PA 16:0_18:0

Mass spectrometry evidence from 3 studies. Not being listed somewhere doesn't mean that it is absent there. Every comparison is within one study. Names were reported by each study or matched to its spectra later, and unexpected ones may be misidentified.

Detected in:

* blood (Homo sapiens) — 1 study
* brain (Mesocricetus auratus) — 1 study
* liver (Mus musculus) — 1 study